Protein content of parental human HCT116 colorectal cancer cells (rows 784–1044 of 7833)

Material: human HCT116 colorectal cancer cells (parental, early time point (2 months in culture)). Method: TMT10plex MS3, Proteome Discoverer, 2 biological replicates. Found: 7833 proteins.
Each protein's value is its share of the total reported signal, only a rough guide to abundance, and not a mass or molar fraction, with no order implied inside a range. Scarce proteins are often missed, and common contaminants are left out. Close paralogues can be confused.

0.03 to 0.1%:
Medium-chain specific acyl-CoA dehydrogenase, mitochondrial (ACADM); Actin, alpha cardiac muscle 1 (ACTC1); Alcohol dehydrogenase class-3 (ADH5); Acidic leucine-rich nuclear phosphoprotein 32 family member B (ANP32B); AP-1 complex subunit gamma-1 (AP1G1); AP-2 complex subunit beta (AP2B1); ATP synthase peripheral stalk subunit OSCP, mitochondrial (ATP5PO); V-type proton ATPase catalytic subunit A (ATP6V1A); BRCA2 and CDKN1A-interacting protein (BCCIP); Mitotic checkpoint protein BUB3 (BUB3); Catalase (CAT); Cell division cycle 5-like protein (CDC5L); CCHC-type zinc finger nucleic acid binding protein (CNBP); Cytosolic non-specific dipeptidase (CNDP2); Coactosin-like protein (COTL1); CTP synthase 1 (CTPS1); RNA polymerase-associated protein CTR9 homolog (CTR9); Small ribosomal subunit protein mS29 (DAP3); DDB1- and CUL4-associated factor 1 (DCAF1); Probable ATP-dependent RNA helicase DDX27 (DDX27); Probable ATP-dependent RNA helicase DDX47 (DDX47); ATP-dependent RNA helicase DHX29 (DHX29); Death-inducer obliterator 1 (DIDO1); Dihydrolipoyllysine-residue acetyltransferase component of pyruvate dehydrogenase complex, mitochondrial (DLAT).
Cytoplasmic dynein 1 light intermediate chain 1 (DYNC1LI1); Elongation factor 1-alpha 2 (EEF1A2); Eukaryotic translation initiation factor 3 subunit J (EIF3J); Echinoderm microtubule-associated protein-like 4 (EML4); Golgi-specific brefeldin A-resistance guanine nucleotide exchange factor 1 (GBF1); Glutaredoxin-3 (GLRX3); Golgi membrane protein 1 (GOLM1); Glutathione S-transferase omega-1 (GSTO1); General transcription factor IIF subunit 2 (GTF2F2); Histidine--tRNA ligase, cytoplasmic (HARS1); Isocitrate dehydrogenase [NADP] cytoplasmic (IDH1); Kinesin-like protein KIF11 (KIF11); Kinesin light chain 1 (KLC1); Methionine aminopeptidase 2 (METAP2); mRNA turnover protein 4 homolog (MRTO4); Myosin-14 (MYH14); Nucleosome assembly protein 1-like 4 (NAP1L4); NADH-ubiquinone oxidoreductase 75 kDa subunit, mitochondrial (NDUFS1); Nuclear factor NF-kappa-B p100 subunit (NFKB2); Nucleolar protein 16 (NOP16); NAD(P)H dehydrogenase [quinone] 1 (NQO1); Nuclear pore complex protein Nup160 (NUP160); Nucleoporin NUP188 (NUP188); Succinyl-CoA:3-ketoacid coenzyme A transferase 1, mitochondrial (OXCT1).
Palladin (PALLD); Poly(rC)-binding protein 1 (PCBP1); PDZ and LIM domain protein 7 (PDLIM7); Prefoldin subunit 2 (PFDN2); Phosphatidylinositol transfer protein beta isoform (PITPNB); Mitochondrial-processing peptidase subunit beta (PMPCB); Peroxiredoxin-2 (PRDX2); Pre-mRNA-processing factor 19 (PRPF19); U4/U6 small nuclear ribonucleoprotein Prp3 (PRPF3); Protein PRRC2A (PRRC2A); Proteasome subunit beta type-2 (PSMB2); Retinoblastoma-associated protein (RB1); Replication factor C subunit 5 (RFC5); mRNA cap guanine-N(7) methyltransferase (RNMT); Large ribosomal subunit protein uL5 (RPL11); Large ribosomal subunit protein eL36 (RPL36); Small ribosomal subunit protein uS15 (RPS13); Ribosomal RNA processing protein 1 homolog A (RRP1); Stearoyl-CoA desaturase (SCD); 14-3-3 protein sigma (SFN); Monocarboxylate transporter 4 (SLC16A3); STE20-like serine/threonine-protein kinase (SLK); SWI/SNF complex subunit SMARCC2 (SMARCC2); U2 small nuclear ribonucleoprotein A' (SNRPA1).
Thimet oligopeptidase (THOP1); Tubulin alpha-4A chain (TUBA4A); E3 ubiquitin-protein ligase UBR5 (UBR5); Ubiquitin carboxyl-terminal hydrolase isozyme L5 (UCHL5); Cytochrome b-c1 complex subunit 2, mitochondrial (UQCRC2).

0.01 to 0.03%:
ATP-binding cassette sub-family F member 1 (ABCF1); Complex I assembly factor ACAD9, mitochondrial (ACAD9); Cytoplasmic aconitate hydratase (ACO1); Aconitate hydratase, mitochondrial (ACO2); Fatty acid CoA ligase Acsl3 (ACSL3); Actin-related protein 2 (ACTR2); Adenylosuccinate lyase (ADSL); Aldehyde dehydrogenase family 3 member A2 (ALDH3A2); 4-trimethylaminobutyraldehyde dehydrogenase (ALDH9A1); Acidic leucine-rich nuclear phosphoprotein 32 family member A (ANP32A); Annexin A11 (ANXA11); AP-2 complex subunit mu (AP2M1); DNA repair nuclease/redox regulator APEX1 (APEX1); Adipocyte plasma membrane-associated protein (APMAP); Rho GTPase-activating protein 12 (ARHGAP12); AT-rich interactive domain-containing protein 1A (ARID1A); ATP synthase F(1) complex subunit gamma, mitochondrial (ATP5F1C); Calcium-binding protein 39 (CAB39).
Macrophage-capping protein (CAPG); Calpain-2 catalytic subunit (CAPN2); Calpastatin (CAST); Cell division cycle protein 27 homolog (CDC27); Chromatin assembly factor 1 subunit A (CHAF1A); Clathrin interactor 1 (CLINT1); Calponin-2 (CNN2); COP9 signalosome complex subunit 4 (COPS4); Cytochrome c oxidase subunit 5B, mitochondrial (COX5B); Crooked neck-like protein 1 (CRNKL1); Casein kinase II subunit alpha (CSNK2A1); Pre-mRNA-splicing factor CWC22 homolog (CWC22); Dynactin subunit 2 (DCTN2); Probable ATP-dependent RNA helicase DDX10 (DDX10); Probable ATP-dependent RNA helicase DDX20 (DDX20); Probable ATP-dependent RNA helicase DDX56 (DDX56); Protein DEK (DEK); DnaJ homolog subfamily B member 11 (DNAJB11).
Dedicator of cytokinesis protein 7 (DOCK7); Dipeptidyl peptidase 3 (DPP3); Destrin (DSTN); Endothelial differentiation-related factor 1 (EDF1); Eukaryotic translation initiation factor 3 subunit M (EIF3M); ELAV-like protein 1 (ELAVL1); Emerin (EMD); DNA excision repair protein ERCC-6-like (ERCC6L); Extended synaptotagmin-1 (ESYT1); Flap endonuclease 1 (FEN1); Far upstream element-binding protein 3 (FUBP3); RNA-binding protein FUS (FUS); Ras GTPase-activating protein-binding protein 2 (G3BP2); Golgin subfamily A member 4 (GOLGA4); Growth factor receptor-bound protein 2 (GRB2); Glutathione synthetase (GSS); Hepatoma-derived growth factor-related protein 2 (HDGFL2); Huntingtin-interacting protein 1-related protein (HIP1R).
Hexokinase-2 (HK2); High mobility group protein B2 (HMGB2); Heterogeneous nuclear ribonucleoprotein A3 (HNRNPA3); Heterogeneous nuclear ribonucleoprotein A/B (HNRNPAB); Heterogeneous nuclear ribonucleoprotein U-like protein 1 (HNRNPUL1); Insulin-like growth factor 2 mRNA-binding protein 2 (IGF2BP2); Insulin-like growth factor 2 mRNA-binding protein 3 (IGF2BP3); Inositol monophosphatase 1 (IMPA1); Importin-4 (IPO4); Ladinin-1 (LAD1); DNA ligase 3 (LIG3); Protein mago nashi homolog 2 (MAGOHB); Ensconsin (MAP7); Microtubule-associated protein RP/EB family member 1 (MAPRE1); LRP chaperone MESD (MESD); Helicase MOV-10 (MOV10); Large ribosomal subunit protein bL12m (MRPL12); Large ribosomal subunit protein mL39 (MRPL39).
Large ribosomal subunit protein mL45 (MRPL45); Small ribosomal subunit protein uS15m (MRPS15); Small ribosomal subunit protein mS22 (MRPS22); Small ribosomal subunit protein mS27 (MRPS27); Metastasis-associated protein MTA1 (MTA1); Metastasis-associated protein MTA2 (MTA2); N-alpha-acetyltransferase 10 (NAA10); N-alpha-acetyltransferase 25, NatB auxiliary subunit (NAA25); Condensin complex subunit 3 (NCAPG); Nuclear cap-binding protein subunit 1 (NCBP1); Cytochrome c oxidase subunit NDUFA4 (NDUFA4); MKI67 FHA domain-interacting nucleolar phosphoprotein (NIFK); NF-kappa-B-repressing factor (NKRF); NACHT, LRR and PYD domains-containing protein 2 (NLRP2); RNA-binding protein NOB1 (NOB1); Nucleolar complex protein 2 homolog (NOC2L); Nardilysin (NRDC); Sterol-4-alpha-carboxylate 3-dehydrogenase, decarboxylating (NSDHL).
NSFL1 cofactor p47 (NSFL1C); 5'-nucleotidase domain-containing protein 1 (NT5DC1); Nucleobindin-1 (NUCB1); Protein O-GlcNAcase (OGA); Dynamin-like GTPase OPA1, mitochondrial (OPA1); Oxysterol-binding protein 1 (OSBP); Bifunctional 3'-phosphoadenosine 5'-phosphosulfate synthase 1 (PAPSS1); Poly(rC)-binding protein 2 (PCBP2); Programmed cell death protein 5 (PDCD5); Protein disulfide-isomerase A6 (PDIA6); PDZ and LIM domain protein 5 (PDLIM5); [Pyruvate dehydrogenase [acetyl-transferring]]-phosphatase 1, mitochondrial (PDP1); Pleiotropic regulator 1 (PLRG1); Plastin-1 (PLS1); Mitochondrial-processing peptidase subunit alpha (PMPCA); DNA-directed RNA polymerase, mitochondrial (POLRMT); Inorganic pyrophosphatase 2, mitochondrial (PPA2); Serine/threonine-protein phosphatase 1 regulatory subunit 10 (PPP1R10).
Calcineurin subunit B type 1 (PPP3R1); Serine/threonine-protein phosphatase 6 regulatory subunit 3 (PPP6R3); Peroxiredoxin-5, mitochondrial (PRDX5); Paraspeckle component 1 (PSPC1); Prostaglandin E synthase 2 (PTGES2); Focal adhesion kinase 1 (PTK2); Tyrosine-protein phosphatase non-receptor type 1 (PTPN1); Tyrosine-protein phosphatase non-receptor type 23 (PTPN23); DNA repair protein RAD50 (RAD50); Rap1 GTPase-GDP dissociation stimulator 1 (RAP1GDS1); E3 ubiquitin-protein ligase RBBP6 (RBBP6); RNA-binding protein 10 (RBM10); RNA-binding protein 12 (RBM12); RNA-binding protein 12B (RBM12B); Splicing factor 45 (RBM17); RNA-binding protein 39 (RBM39); Reticulocalbin-2 (RCN2); Replication factor C subunit 1 (RFC1).
Replication factor C subunit 4 (RFC4); RNA-binding protein RO60 (RO60); Rho-associated protein kinase 1 (ROCK1); Large ribosomal subunit protein eL14 (RPL14); Large ribosomal subunit protein eL15 (RPL15); Large ribosomal subunit protein eL21 (RPL21); Large ribosomal subunit protein eL29 (RPL29); Large ribosomal subunit protein eL32 (RPL32); Large ribosomal subunit protein eL38 (RPL38); Large ribosomal subunit protein uL2 (RPL8); Small ribosomal subunit protein eS17 (RPS17); Ribonucleoside-diphosphate reductase subunit M2 (RRM2); Protein S100-A6 (S100A6); Sterol carrier protein 2 (SCP2); Splicing factor 1 (SF1); SH3 domain-containing kinase-binding protein 1 (SH3KBP1); Spermine synthase (SMS); WD40 repeat-containing protein SMU1 (SMU1).
U5 small nuclear ribonucleoprotein 40 kDa protein (SNRNP40); Sorting nexin-6 (SNX6); Signal recognition particle receptor subunit alpha (SRPRA); Signal recognition particle receptor subunit beta (SRPRB); Serine/arginine-rich splicing factor 9 (SRSF9); Signal transducer and activator of transcription 1-alpha/beta (STAT1); Double-stranded RNA-binding protein Staufen homolog 1 (STAU1); STE20/SPS1-related proline-alanine-rich protein kinase (STK39); Stomatin-like protein 2, mitochondrial (STOML2); Activated RNA polymerase II transcriptional coactivator p15 (SUB1); Succinate--CoA ligase [ADP-forming] subunit beta, mitochondrial (SUCLA2); Succinate--CoA ligase [GDP-forming] subunit beta, mitochondrial (SUCLG2); TAR DNA-binding protein 43 (TARDBP); Tubulin-specific chaperone A (TBCA); Transcription factor A, mitochondrial (TFAM); Mitochondrial import inner membrane translocase subunit TIM44 (TIMM44); Tropomodulin-3 (TMOD3); Lamina-associated polypeptide 2, isoform alpha (TMPO).
DNA topoisomerase 2-beta (TOP2B); Tripartite motif-containing protein 72 (TRIM72); Transformation/transcription domain-associated protein (TRRAP); Elongation factor Ts, mitochondrial (TSFM); Tetratricopeptide repeat protein 4 (TTC4); Tubulin--tyrosine ligase-like protein 12 (TTLL12); Thioredoxin-like protein 1 (TXNL1); Ubiquitin-associated protein 2 (UBAP2); NEDD8-conjugating enzyme Ubc12 (UBE2M); E3 UFM1-protein ligase 1 (UFL1); E3 ubiquitin-protein ligase UHRF1 (UHRF1); Cytochrome b-c1 complex subunit 1, mitochondrial (UQCRC1); Nucleolar pre-ribosomal-associated protein 1 (URB1); Ubiquitin carboxyl-terminal hydrolase 39 (USP39); U3 small nucleolar RNA-associated protein 15 homolog (UTP15); U3 small nucleolar RNA-associated protein 6 homolog (UTP6); WD repeat-containing protein 36 (WDR36); Exportin-7 (XPO7).
YTH domain-containing family protein 2 (YTHDF2); 14-3-3 protein beta/alpha (YWHAB); Zinc finger CCCH domain-containing protein 18 (ZC3H18); Cytoplasmic 60S subunit biogenesis factor ZNF622 (ZNF622).